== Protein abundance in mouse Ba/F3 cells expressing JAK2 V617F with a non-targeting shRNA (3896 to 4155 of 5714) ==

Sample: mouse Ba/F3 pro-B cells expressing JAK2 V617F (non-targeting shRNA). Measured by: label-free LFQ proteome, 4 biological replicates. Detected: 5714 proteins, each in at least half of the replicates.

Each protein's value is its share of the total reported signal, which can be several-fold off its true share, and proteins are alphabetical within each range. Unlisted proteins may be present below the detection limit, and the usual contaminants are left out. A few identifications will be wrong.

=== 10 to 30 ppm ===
2310022A10Rik (Uncharacterized protein C19orf47 homolog); Acox1 (Peroxisomal acyl-coenzyme A oxidase 1); Acsf3 (Malonate--CoA ligase ACSF3, mitochondrial); Akap10 (A-kinase anchor protein 10, mitochondrial); Akt2 (RAC-beta serine/threonine-protein kinase); Alg1 (Chitobiosyldiphosphodolichol beta-mannosyltransferase); Alg9 (Alpha-1,2-mannosyltransferase ALG9); Alox5 (Polyunsaturated fatty acid 5-lipoxygenase); Alox5ap (Arachidonate 5-lipoxygenase-activating protein); Ankrd46 (Ankyrin repeat domain-containing protein 46); Araf (Serine/threonine-protein kinase A-Raf); Arhgap4 (Rho GTPase activating protein 4); Arih2 (E3 ubiquitin-protein ligase ARIH2); Arl2 (ADP-ribosylation factor-like protein 2); Atad2b (ATPase family, AAA domain containing 2B); Atp6ap1 (V-type proton ATPase subunit S1); Atxn7l3b (Ataxin-7-like protein 3B); Bacc1 (BPTF-associated chromatin complex component 1); Bag5 (BAG family molecular chaperone regulator 5); Bcas3 (BCAS3 microtubule associated cell migration factor); Bckdhb (2-oxoisovalerate dehydrogenase subunit beta, mitochondrial); Bckdk (Branched-chain alpha-ketoacid dehydrogenase kinase); Bcs1l (Mitochondrial chaperone BCS1); Bloc1s2 (Biogenesis of lysosome-related organelles complex 1 subunit 2); Bpnt2 (Golgi-resident adenosine 3',5'-bisphosphate 3'-phosphatase); Calcoco1 (Calcium-binding and coiled-coil domain-containing protein 1); Camlg (Guided entry of tail-anchored proteins factor CAMLG); Ccnd3 (G1/S-specific cyclin-D3); Cd151 (CD151 antigen); Cdca7 (Cell division cycle-associated protein 7).
Cep85 (Centrosomal protein of 85 kDa); Cers5 (Ceramide synthase 5); Chd3 (Chromodomain helicase DNA binding protein 3); Chkb (Choline/ethanolamine kinase); Ciao2a (Cytosolic iron-sulfur assembly component 2A); Ciao3 (Cytosolic iron-sulfur assembly component 3); Cmip (C-Maf-inducing protein); Cog3 (Conserved oligomeric Golgi complex subunit 3); Coil (Coilin); Comtd1 (Catechol O-methyltransferase domain-containing protein 1); Cox15 (Heme A synthase COX15); Ctc1 (CST complex subunit CTC1); Cyb5r1 (NADH-cytochrome b5 reductase 1); Dcakd (Dephospho-CoA kinase domain-containing protein); Dctn3 (Dynactin subunit 3); Dcxr (L-xylulose reductase); Ddx55 (ATP-dependent RNA helicase DDX55); Dhrs13 (Dehydrogenase/reductase SDR family member 13); Dhrs7b (Dehydrogenase/reductase SDR family member 7B); Diablo (Diablo IAP-binding mitochondrial protein); Diaph2 (Protein diaphanous homolog 2); Dna2 (DNA replication ATP-dependent helicase/nuclease DNA2); Dnajc17 (DnaJ homolog subfamily C member 17); Dnajc19 (Mitochondrial import inner membrane translocase subunit TIM14); Dnase2 (Deoxyribonuclease-2-alpha); Dph6 (Diphthine--ammonia ligase); DSCC1 (Sister chromatid cohesion protein DCC1); Dus1l (tRNA-dihydrouridine(16/17) synthase [NAD(P)(+)]-like); Elf2 (ETS-related transcription factor Elf-2); Elovl5 (Very long chain fatty acid elongase 5).
Emc10 (ER membrane protein complex subunit 10); Emc4 (ER membrane protein complex subunit 4); Emilin1 (EMILIN-1); Enpp4 (Bis(5'-adenosyl)-triphosphatase enpp4); Ep400 (E1A-binding protein p400); Erbin (Erbin); Ercc1 (DNA excision repair protein ERCC-1); Ess2 (Splicing factor ESS-2 homolog); Eya3 (Protein phosphatase EYA3); Fahd1 (Oxaloacetate tautomerase FAHD1, mitochondrial); Fam76b (Protein FAM76B); Fam91a1 (Protein FAM91A1); Fam98c (Family with sequence similarity 98, member C); Fcgr3/Fcgr2 (Low affinity immunoglobulin gamma Fc region receptor III); Fn3krp (Ketosamine-3-kinase); Foxj3 (Forkhead box protein J3); Gab2 (GRB2-associated-binding protein 2); Gabpb1 (GA-binding protein subunit beta-1); Gdi1 (Rab GDP dissociation inhibitor alpha); Gemin2 (Gem-associated protein 2); Gfi1b (Zinc finger protein Gfi-1b); Gga2 (ADP-ribosylation factor-binding protein GGA2); Ghitm (Growth hormone-inducible transmembrane protein); Gla (Alpha-galactosidase A); Gle1 (mRNA export factor GLE1); Glrx2 (Glutaredoxin-2, mitochondrial); Gmeb2 (Glucocorticoid modulatory element-binding protein 2); Gnpat (Dihydroxyacetone phosphate acyltransferase); Golga7 (Golgin subfamily A member 7); Gpaa1 (GPI-anchor transamidase component GPAA1).
Gpatch11 (G patch domain-containing protein 11); Gpsm1 (G-protein-signaling modulator 1); Gtsf1 (Gametocyte-specific factor 1); Gypc/Cntnap2 (Glycophorin-C); H2-K1 (H-2 class I histocompatibility antigen, K-K alpha chain); Hacd2 (Very-long-chain (3R)-3-hydroxyacyl-CoA dehydratase 2); Hacd3 (Very-long-chain (3R)-3-hydroxyacyl-CoA dehydratase 3); Haus1 (HAUS augmin-like complex subunit 1); Hddc2 (5'-deoxynucleotidase HDDC2); Hdhd3 (Haloacid dehalogenase-like hydrolase domain-containing protein 3); Hgsnat (Heparan-alpha-glucosaminide N-acetyltransferase); Hlcs (Biotin--protein ligase); Hsd17b11 (Estradiol 17-beta-dehydrogenase 11); Hspa13 (Heat shock 70 kDa protein 13); Hspa2 (Heat shock-related 70 kDa protein 2); Hus1 (Checkpoint protein HUS1); Hyi (Putative hydroxypyruvate isomerase); Iah1 (Isoamyl acetate-hydrolyzing esterase 1 homolog); Ica1 (Islet cell autoantigen 1); Icam1 (Intercellular adhesion molecule 1); Il2rg (Cytokine receptor common subunit gamma); Invs (Inversin); Isca2 (Iron-sulfur cluster assembly 2 homolog, mitochondrial); Jak2 (Tyrosine-protein kinase JAK2); Kat6a (Histone acetyltransferase KAT6A); Kdm4c (Lysine-specific demethylase 4C); Kdm6a/Uty (Lysine-specific demethylase 6A); Kiaa2013 (Uncharacterized protein KIAA2013); Kif13b (Kinesin-like protein); Lage3 (EKC/KEOPS complex subunit Lage3).
Ldlrap1 (Low density lipoprotein receptor adapter protein 1); Limd1 (LIM domain-containing protein 1); Lman2l (VIP36-like protein); Lpcat1 (Lysophosphatidylcholine acyltransferase 1); Lpp (Lipoma-preferred partner homolog); Lyrm4 (LYR motif-containing protein 4); Maip1 (m-AAA protease-interacting protein 1, mitochondrial); Map4k5 (Mitogen-activated protein kinase kinase kinase kinase 5); Mbd1 (Methyl-CpG-binding domain protein 1); Mbnl3 (Muscleblind-like protein 3); Mcm3ap (Germinal-center associated nuclear protein); Mdp1 (Magnesium-dependent phosphatase 1); Med12 (Mediator of RNA polymerase II transcription subunit 12); Med22 (Mediator of RNA polymerase II transcription subunit 22); Med6 (Mediator of RNA polymerase II transcription subunit 6); Med9 (Mediator of RNA polymerase II transcription subunit 9); Mettl1 (tRNA (guanine-N(7)-)-methyltransferase); Mgat5 (Alpha-1,6-mannosylglycoprotein 6-beta-N-acetylglucosaminyltransferase A); Mgst2 (Microsomal glutathione S-transferase 2); Mical1 ([F-actin]-monooxygenase MICAL1); Micos13 (MICOS complex subunit MIC13); Mllt1 (Btk-PH-domain binding protein); Mob2 (MOB kinase activator 2); Mospd2 (Motile sperm domain-containing protein 2); Mroh1 (Maestro heat-like repeat-containing protein family member 1); Mrpl27 (Large ribosomal subunit protein bL27m); Mrpl33 (Large ribosomal subunit protein bL33m); Mrps18a (Large ribosomal subunit protein mL66); Mrps24 (Small ribosomal subunit protein uS3m); Mrtfb (Myocardin-related transcription factor B).
Mtf2 (Metal-response element-binding transcription factor 2); Mtg1 (Mitochondrial ribosome-associated GTPase 1); Mtmr2 (Phosphatidylinositol-3,5-bisphosphate 3-phosphatase MTMR2); Mvb12a (Multivesicular body subunit 12A); Nagpa (N-acetylglucosamine-1-phosphodiester alpha-N-acetylglucosaminidase); Naip2 (Baculoviral IAP repeat-containing protein 1b); Nceh1 (Neutral cholesterol ester hydrolase 1); Nfix (Nuclear factor 1 X-type); Nkap (NF-kappa-B-activating protein); Npat (Protein NPAT); Obi1 (ORC ubiquitin ligase 1); Paip2 (Polyadenylate-binding protein-interacting protein 2); Pcif1 (mRNA (2'-O-methyladenosine-N(6)-)-methyltransferase); Pcyox1 (Prenylcysteine oxidase 1); Pdcl (Phosducin-like protein); Pde6d (Retinal rod rhodopsin-sensitive cGMP 3',5'-cyclic phosphodiesterase subunit delta); Pdpk1 (3-phosphoinositide-dependent protein kinase 1); Pex16 (Peroxisomal membrane protein PEX16); Pias1 (E3 SUMO-protein ligase PIAS1); Pja2 (E3 ubiquitin-protein ligase Praja-2); Pld4 (5'-3' exonuclease PLD4); Pms1 (PMS1 homolog 1, mismatch repair system component); Prkci (Protein kinase C iota type); Ptcd2 (Pentatricopeptide repeat-containing protein 2, mitochondrial); Pus3 (tRNA pseudouridine(38/39) synthase); Q5EBG8 (Uncharacterized protein C1orf50 homolog); Q8K039 (Uncharacterized protein KIAA1143 homolog); Q9CWU4 (UPF0690 protein C1orf52 homolog); Qrsl1 (Glutamyl-tRNA(Gln) amidotransferase subunit A, mitochondrial); Rab27b (Ras-related protein Rab-27B).
Rabggtb (Geranylgeranyl transferase type-2 subunit beta); Rabif (Guanine nucleotide exchange factor MSS4); Rad1 (Cell cycle checkpoint protein RAD1); Raf1 (RAF proto-oncogene serine/threonine-protein kinase); Rala (Ras-related protein Ral-A); Rap2b (Ras-related protein Rap-2b); Rars2 (Probable arginine--tRNA ligase, mitochondrial); Ring1 (E3 ubiquitin-protein ligase RING1); Rnasel (2-5A-dependent ribonuclease); Rnf214 (RING finger protein 214); Romo1 (Reactive oxygen species modulator 1); Rpp38 (Ribonuclease P protein subunit p38); Rpusd4 (Pseudouridylate synthase RPUSD4, mitochondrial); Rsbn1l (Round spermatid basic protein 1-like); Rybp (RING1 and YY1-binding protein); Sde2 (Splicing regulator SDE2); Selenof (Selenoprotein F); Selenot (Thioredoxin reductase-like selenoprotein T); Serpinb9 (Leukocyte elastase inhibitor); Setd1a (Histone-lysine N-methyltransferase SETD1A); Setx (Probable helicase senataxin); Shq1 (Protein SHQ1 homolog); Sike1 (Suppressor of IKBKE 1); Slbp (Histone RNA hairpin-binding protein); Slc25a32 (Solute carrier family 25 member 32); Slc35b2 (Adenosine 3'-phospho 5'-phosphosulfate transporter 1); Slco4a1 (Solute carrier organic anion transporter family member 4A1); Smg8 (Nonsense-mediated mRNA decay factor SMG8); Smpdl3b (Acid sphingomyelinase-like phosphodiesterase 3b); Snx17 (Sorting nexin-17).
Spg21 (Maspardin); Spns2 (Sphingosine-1-phosphate transporter SPNS2); Ssna1 (Microtubule nucleation factor SSNA1); Stambpl1 (AMSH-like protease); Stat5a (Signal transducer and activator of transcription 5A); Stn1 (CST complex subunit STN1); Strip1 (Striatin-interacting protein 1); Stx18 (Syntaxin-18); Stx6 (Syntaxin-6); Syap1 (Synapse-associated protein 1); Syne3 (Nesprin-3); Syvn1 (E3 ubiquitin-protein ligase synoviolin); Taf5 (Transcription initiation factor TFIID subunit 5); Taf5l (TAF5-like RNA polymerase II p300/CBP-associated factor-associated factor 65 kDa subunit 5L); Taf7 (Transcription initiation factor TFIID subunit 7); Tatdn1 (Deoxyribonuclease TATDN1); Tbce (Tubulin-specific chaperone E); Tcf3 (Transcription factor E2-alpha); Ticrr (Treslin); Timm17b (Mitochondrial import inner membrane translocase subunit Tim17-B); Timmdc1 (Complex I assembly factor TIMMDC1, mitochondrial); Tle1/Tle3 (Transducin-like enhancer protein 1); Tmed4 (Transmembrane emp24 domain-containing protein 4); Tmem256 (Transmembrane protein 256); Trabd (TraB domain-containing protein); Traf3ip3 (TRAF3-interacting JNK-activating modulator); Traf6 (TNF receptor-associated factor 6); Trafd1 (TRAF-type zinc finger domain-containing protein 1); Trim27 (Zinc finger protein RFP); Trim65 (E3 ubiquitin-protein ligase TRIM65).
Tspan31 (Tetraspanin-31); Ttc5 (Tetratricopeptide repeat protein 5); Tut4 (Terminal uridylyltransferase 4); Txnl4a (Thioredoxin-like protein 4A); Uap1 (UDP-N-acetylhexosamine pyrophosphorylase); Unk (RING finger protein unkempt homolog); Uprt (Uracil phosphoribosyltransferase homolog); Uqcc5 (Ubiquinol-cytochrome c reductase complex assembly factor 5); Use1 (Vesicle transport protein USE1); Usp34 (Ubiquitin carboxyl-terminal hydrolase 34); Wbp4 (WW domain-binding protein 4); Yeats4 (YEATS domain-containing protein 4); Yipf3 (Protein YIPF3); Yipf4 (Protein YIPF4); Yrdc (Threonylcarbamoyl-AMP synthase); Zcchc17 (Zinc finger CCHC domain-containing protein 17); Zmynd11 (Zinc finger MYND domain-containing protein 11); Znf106 (Zinc finger protein 106); Znf318 (Zinc finger protein 318); Znf598 (E3 ubiquitin-protein ligase ZNF598).